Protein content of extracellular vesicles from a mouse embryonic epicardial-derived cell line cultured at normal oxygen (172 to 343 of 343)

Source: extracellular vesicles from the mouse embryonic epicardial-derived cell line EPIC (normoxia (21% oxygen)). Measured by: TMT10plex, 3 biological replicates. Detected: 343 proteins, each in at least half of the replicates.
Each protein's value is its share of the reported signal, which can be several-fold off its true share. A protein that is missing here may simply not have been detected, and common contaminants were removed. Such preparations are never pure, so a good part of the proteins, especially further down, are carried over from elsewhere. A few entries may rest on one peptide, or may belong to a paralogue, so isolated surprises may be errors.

Gene name,Description,Amount (ppm),Found in,Annotated in
Tdrd1,Tudor domain-containing protein 1,520,3/3,cytoplasm
Rpl18,Large ribosomal subunit protein eL18,520,3/3,cytoplasm and cytosol
Atp5f1b,"ATP synthase F(1) complex catalytic subunit beta, mitochondrial",510,3/3,mitochondrion
Arpc3,Actin-related protein 2/3 complex subunit 3,510,3/3,cytoplasm and cytoskeleton
Rps16,Small ribosomal subunit protein uS9,510,3/3,cytoplasm and nucleus
Chmp2a,Charged multivesicular body protein 2a,500,3/3,late endosome membrane and cytoplasm
Myl12b,Myosin regulatory light chain 12B,480,3/3,
Sqstm1,Sequestosome-1,480,3/3,cytoplasmic vesicle and autophagosome
Rasa3,Ras GTPase-activating protein 3,470,3/3,
Mtap,S-methyl-5'-thioadenosine phosphorylase,460,3/3,cytoplasm and nucleus
Txn,Thioredoxin,460,3/3,nucleus and cytoplasm
Ano6,Anoctamin-6,460,3/3,cell membrane
Gdi2,Rab GDP dissociation inhibitor beta,450,3/3,cytoplasm and membrane
Grb2,Growth factor receptor-bound protein 2,450,3/3,nucleus and cytoplasm
Pdcd6,Programmed cell death protein 6,450,3/3,endoplasmic reticulum and cytoplasmic vesicle
Cand1,Cullin-associated NEDD8-dissociated protein 1,450,3/3,cytoplasm and nucleus
Myo10,Unconventional myosin-X,450,3/3,cytoplasm and cytosol
Psap,Prosaposin,440,3/3,secreted and lysosome
Rps4x,Small ribosomal subunit protein eS4,430,3/3,cytoplasm and nucleus
Dstn,Destrin,430,3/3,
Ppib,Peptidyl-prolyl cis-trans isomerase B,430,3/3,endoplasmic reticulum and melanosome
Pcolce,Procollagen C-endopeptidase enhancer 1,420,3/3,secreted
Pdia3,Protein disulfide-isomerase A3,410,3/3,endoplasmic reticulum and melanosome
Atp5f1a,"ATP synthase F(1) complex subunit alpha, mitochondrial",410,3/3,mitochondrion and cell membrane
Sec31b,Protein transport protein Sec31B,410,3/3,cytoplasm and cytoplasmic vesicle
Ppard,Peroxisome proliferator-activated receptor delta,400,3/3,nucleus
Hspa1a,Heat shock 70 kDa protein 1A,400,3/3,cytoplasm and nucleus
Itgav,Integrin alpha-V,400,3/3,cell membrane and cell junction
P10404,MLV-related proviral Env polyprotein,390,3/3,virion membrane and cell membrane
Cpne8,Copine-8,390,3/3,
Pdgfrb,Platelet-derived growth factor receptor beta,370,3/3,cell membrane and cytoplasmic vesicle
Rplp0,Large ribosomal subunit protein uL10,370,3/3,nucleus and cytoplasm
Acly,ATP-citrate synthase,370,3/3,cytoplasm and cytosol
Lrp1,Prolow-density lipoprotein receptor-related protein 1,360,3/3,cell membrane and membrane
Dnm1,Dynamin-1,360,3/3,cell membrane and membrane
Ptn,Pleiotrophin,360,3/3,secreted
Niban2,Protein Niban 2,360,3/3,cytoplasm and cytosol
Ppic,Peptidyl-prolyl cis-trans isomerase C,360,3/3,cytoplasm
Kctd10,BTB/POZ domain-containing adapter for CUL3-mediated RhoA degradation protein 3,350,3/3,nucleus
Cpn1,Carboxypeptidase N catalytic chain,350,3/3,secreted and extracellular space
Ahcy,Adenosylhomocysteinase,350,3/3,cytoplasm and melanosome
Rras2,Ras-related protein R-Ras2,350,3/3,cell membrane and Golgi
Canx,Calnexin,350,3/3,endoplasmic reticulum and mitochondrion
Sars1,"Serine--tRNA ligase, cytoplasmic",340,3/3,cytoplasm and nucleus
Dnaja2,DnaJ homolog subfamily A member 2,340,3/3,membrane
H2bc18,Histone H2B type 2-B,340,3/3,nucleus and chromosome
Gng12,Guanine nucleotide-binding protein G(I)/G(S)/G(O) subunit gamma-12,340,3/3,cell membrane
Nedd4,E3 ubiquitin-protein ligase NEDD4,330,3/3,cytoplasm and nucleus
Rab5c,Ras-related protein Rab-5C,330,3/3,cell membrane and early endosome membrane
Gna13,Guanine nucleotide-binding protein subunit alpha-13,330,3/3,membrane and melanosome
Cpb2,Carboxypeptidase B2,330,3/3,secreted
Bgn,Biglycan,320,3/3,secreted and extracellular space
Efnb2,Ephrin-B2,320,3/3,cell membrane and cell junction
Pgam1,Phosphoglycerate mutase 1,320,3/3,
Cav1,Caveolin-1,320,3/3,Golgi and cell membrane
Ehd4,EH domain-containing protein 4,320,3/3,early endosome membrane and recycling endosome membrane
Cpne1,Copine-1,310,3/3,nucleus and cytoplasm
Ldhb,L-lactate dehydrogenase B chain,310,3/3,cytoplasm and mitochondrion
Slc1a4,Neutral amino acid transporter A,310,3/3,membrane and melanosome
Tinagl1,Tubulointerstitial nephritis antigen-like,310,3/3,secreted
Hspa9,"Stress-70 protein, mitochondrial",310,3/3,mitochondrion and nucleus
Ilk,Scaffold protein ILK,310,3/3,cell junction and focal adhesion
Cct2,T-complex protein 1 subunit beta,300,3/3,cytoplasm
Capza2,F-actin-capping protein subunit alpha-2,300,3/3,
Ncstn,Nicastrin,300,3/3,membrane and cytoplasmic vesicle membrane
Vdac3,Non-selective voltage-gated ion channel VDAC3,300,3/3,mitochondrion and membrane
Tfrc,Transferrin receptor protein 1,300,3/3,cell membrane and melanosome
Ndrg1,Protein NDRG1,300,3/3,cytoplasm and cytosol
Stk26,Serine/threonine-protein kinase 26,300,3/3,cytoplasm and Golgi
Epha5,Ephrin type-A receptor 5,300,3/3,cell membrane and cell projection
Rpl4,Large ribosomal subunit protein uL4,290,3/3,cytoplasm
Fam234a,Protein FAM234A,290,3/3,membrane
Capza1,F-actin-capping protein subunit alpha-1,290,3/3,cytoplasm and cytoskeleton
Dbi,Acyl-CoA-binding protein,290,3/3,endoplasmic reticulum and Golgi
Mkrn1,E3 ubiquitin-protein ligase makorin-1,280,3/3,
Cthrc1,Collagen triple helix repeat-containing protein 1,270,3/3,secreted and extracellular space
Rras,Ras-related protein R-Ras,270,3/3,cell membrane
Cask,Peripheral plasma membrane protein CASK,270,3/3,nucleus and cytoplasm
Eef1b,Elongation factor 1-beta,270,3/3,
Nckap1,Nck-associated protein 1,270,3/3,cell membrane and cell projection
Dync1h1,Cytoplasmic dynein 1 heavy chain 1,270,3/3,cytoplasm and cytoskeleton
Idh1,Isocitrate dehydrogenase [NADP] cytoplasmic,260,3/3,cytoplasm and cytosol
Rab10,Ras-related protein Rab-10,260,3/3,cytoplasmic vesicle membrane and Golgi
Fth1,Ferritin heavy chain,260,3/3,cytoplasm and cytoplasmic vesicle
Esd,S-formylglutathione hydrolase,260,3/3,cytoplasm and cytoplasmic vesicle
Atp1b3,Sodium/potassium-transporting ATPase subunit beta-3,260,3/3,apical cell membrane and basolateral cell membrane
Sdcbp,Syntenin-1,260,3/3,cell junction and focal adhesion
Mvb12b,Multivesicular body subunit 12B,260,3/3,endosome and late endosome membrane
Rpl7,Large ribosomal subunit protein uL30,250,3/3,cytoplasm
Actn1,Alpha-actinin-1,250,3/3,cytoplasm and cytoskeleton
Arl8b,ADP-ribosylation factor-like protein 8B,250,3/3,late endosome membrane and lysosome
Cct4,T-complex protein 1 subunit delta,250,3/3,cytoplasm and melanosome
Fbln1,Fibulin-1,250,3/3,secreted and extracellular space
Anxa8,Annexin A8,240,3/3,
Clec11a,C-type lectin domain family 11 member A,240,3/3,cytoplasm and secreted
Rab8b,Ras-related protein Rab-8B,240,3/3,cell membrane and cytoplasmic vesicle
Rab11b,Ras-related protein Rab-11B,240,3/3,recycling endosome membrane and cytoplasmic vesicle
Rtn4,Reticulon-4,240,3/3,endoplasmic reticulum and cell membrane
Stom,Stomatin,230,3/3,cell membrane and cytoplasm
Cpne2,Copine-2,230,3/3,cytoplasm and nucleus
Egfr,Epidermal growth factor receptor,230,3/3,cell membrane and endoplasmic reticulum
Ranbp1,Ran-specific GTPase-activating protein,230,3/3,
Cyb5r3,NADH-cytochrome b5 reductase 3,230,3/3,endoplasmic reticulum and mitochondrion
Rab14,Ras-related protein Rab-14,230,3/3,recycling endosome and early endosome membrane
Ddx3y,ATP-dependent RNA helicase DDX3Y,230,3/3,cytoplasm and nucleus
Ctsd,Cathepsin D,230,3/3,lysosome and melanosome
Tubb4b,Tubulin beta-4B chain,220,3/3,cytoplasm and cytoskeleton
Aco2,"Aconitate hydratase, mitochondrial",220,3/3,mitochondrion
Vps4b,Vacuolar protein sorting-associated protein 4B,220,3/3,late endosome membrane
Rpl17,Large ribosomal subunit protein uL22,220,3/3,cytoplasm
Rplp1,Large ribosomal subunit protein P1,220,3/3,
Pls3,Plastin-3,220,3/3,cytoplasm
Emilin1,EMILIN-1,210,3/3,secreted and extracellular space
Farp1,"FERM, ARHGEF and pleckstrin domain-containing protein 1",210,3/3,cell membrane and synapse
Clca3a1,Calcium-activated chloride channel regulator 3A-1,210,3/3,cell membrane
H2-K1,"H-2 class I histocompatibility antigen, K-D alpha chain",210,3/3,membrane
Aldh2,"Aldehyde dehydrogenase, mitochondrial",210,3/3,mitochondrion
Cct5,T-complex protein 1 subunit epsilon,200,3/3,cytoplasm and cytoskeleton
Gnb2,Guanine nucleotide-binding protein G(I)/G(S)/G(T) subunit beta-2,200,3/3,cytoplasm and perinuclear region
Arhgdia,Rho GDP-dissociation inhibitor 1,200,3/3,cytoplasm
Rpl23,Large ribosomal subunit protein uL14,190,3/3,cytoplasm
Rpl14,Large ribosomal subunit protein eL14,190,3/3,cytoplasm
RO60,RNA-binding protein Ro60,190,3/3,cytoplasm
Rsu1,Ras suppressor protein 1,190,3/3,
Arhgef1,Rho guanine nucleotide exchange factor 1,190,3/3,cytoplasm and membrane
Glipr2,Golgi-associated plant pathogenesis-related protein 1,190,3/3,Golgi
Plekhb2,Pleckstrin homology domain-containing family B member 2,190,3/3,recycling endosome membrane
F10,Coagulation factor X,190,3/3,secreted
Rps26,Small ribosomal subunit protein eS26,190,3/3,cytoplasm and cytosol
Ppp1cc,Serine/threonine-protein phosphatase PP1-gamma catalytic subunit,180,3/3,cytoplasm and nucleus
F11r,Junctional adhesion molecule A,180,3/3,cell junction and tight junction
Rpl11,Large ribosomal subunit protein uL5,180,3/3,nucleus and nucleolus
Cd109,CD109 antigen,180,3/3,cell membrane
Dimt1,Dimethyladenosine transferase,180,3/3,nucleus and nucleoplasm
Dynll2,"Dynein light chain 2, cytoplasmic",180,2/3,cytoplasm and cytoskeleton
Rack1,Small ribosomal subunit protein RACK1,180,3/3,cell membrane and cytoplasm
Myo1d,Unconventional myosin-Id,180,3/3,cytoplasm and perikaryon
Ube2n,Ubiquitin-conjugating enzyme E2 N,170,3/3,nucleus and cytoplasm
Atp2b1,Plasma membrane calcium-transporting ATPase 1,170,3/3,cell membrane and basolateral cell membrane
Ppie,Peptidyl-prolyl cis-trans isomerase E,170,3/3,nucleus
Prss23,Serine protease 23,170,3/3,secreted
Prep,Prolyl endopeptidase,170,3/3,cytoplasm
Ptges3,Prostaglandin E synthase 3,170,3/3,cytoplasm
Cfb,Complement factor B,170,3/3,secreted and cell surface
Fermt3,Fermitin family homolog 3,160,3/3,cell projection and podosome
Tubb1,Tubulin beta-1 chain,160,3/3,cytoplasm and cytoskeleton
Arf6,ADP-ribosylation factor 6,160,3/3,cytoplasm and cytosol
Gpi,Glucose-6-phosphate isomerase,160,3/3,cytoplasm and secreted
Ywhag,14-3-3 protein gamma,160,3/3,cytoplasm and cytosol
Ywhab,14-3-3 protein beta/alpha,150,3/3,cytoplasm and melanosome
Cap1,Adenylyl cyclase-associated protein 1,150,3/3,cell membrane
Rpsa,Small ribosomal subunit protein uS2,150,3/3,cell membrane and cytoplasm
Eno3,Beta-enolase,140,3/3,cytoplasm
Nrp1,Neuropilin-1,140,3/3,mitochondrion and cell membrane
Slc44a2,Choline transporter-like protein 2,140,3/3,cell membrane and mitochondrion
Pafah1b1,Platelet-activating factor acetylhydrolase IB subunit beta,140,3/3,cytoplasm and cytoskeleton
Eppk1,Epiplakin,140,3/3,cytoplasm and cytoskeleton
Dynll1,"Dynein light chain 1, cytoplasmic",130,3/3,cytoplasm and cytoskeleton
Epb41l2,Band 4.1-like protein 2,130,3/3,cytoplasm and cytoskeleton
Cd5l,CD5 antigen-like,130,3/3,secreted and cytoplasm
Ctnnd1,Catenin delta-1,130,3/3,cell junction and adherens junction
Flnb,Filamin-B,130,3/3,cytoplasm and cell cortex
Mapre2,Microtubule-associated protein RP/EB family member 2,120,3/3,cytoplasm and cytoskeleton
Vps25,Vacuolar protein-sorting-associated protein 25,110,2/3,cytoplasm and endosome membrane
Eef1g,Elongation factor 1-gamma,110,2/3,
Cltb,Clathrin light chain B,110,2/3,cytoplasmic vesicle membrane and membrane
Ugdh,UDP-glucose 6-dehydrogenase,97,2/3,
Lims1,LIM and senescent cell antigen-like-containing domain protein 1,90,2/3,cell junction and focal adhesion
Cdh13,Cadherin-13,87,2/3,cell membrane and cytoplasm
Cp,Ceruloplasmin,82,2/3,secreted
F13b,Coagulation factor XIII B chain,55,2/3,secreted
Fmod,Fibromodulin,51,2/3,secreted and extracellular space